**nsph-3.2 (Nematode Specific Peptide family), Caenorhabditis elegans [Q17633]**

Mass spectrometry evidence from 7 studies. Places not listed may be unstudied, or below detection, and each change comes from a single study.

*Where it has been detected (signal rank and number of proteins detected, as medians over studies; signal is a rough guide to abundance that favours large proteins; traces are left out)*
* adult worm [rank 460 of 2100 (1 study)]
* whole animal [rank 1400 of 5000 (3 studies, 1200 to 2100)]
* whole organism [rank 1800 of 5100 (3 studies, 1000 to 2100)]

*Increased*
* single whole adult Caenorhabditis elegans worms | adult day 10 vs adult day 5 | 4.2× (n=10)
* whole 4-day-old adult Caenorhabditis elegans EG1285 unc-47p::GFP GABAergic reporter worms | 200 µg/mL silica nanoparticles vs water mock control | 2.2× (n=6)

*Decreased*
* single whole adult Caenorhabditis elegans worms | adult day 10 vs adult day 1 | 1.7× (n=10)
* single whole adult Caenorhabditis elegans worms | adult day 5 vs adult day 1 | 7.8× (n=11)
* whole Caenorhabditis elegans worms | ufd-3 mutant vs wild type | 1.8× (n=3)